Title: PE 22:5_22:5

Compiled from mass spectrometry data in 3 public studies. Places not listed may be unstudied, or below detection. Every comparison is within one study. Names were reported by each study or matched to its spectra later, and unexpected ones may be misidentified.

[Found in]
• skeletal muscle (Danio rerio) | 1 study
• brown adipose tissue (Mus musculus) | 1 study
• testis (Mus musculus) | 1 study

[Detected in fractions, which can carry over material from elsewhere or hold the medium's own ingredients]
• skeletal muscle, mitochondria (Mus musculus) | 1 study

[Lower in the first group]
• testis of 8-10 week old male C57BL/6J mice; Fads2 knockout vs wild type: 8.5× (n=3)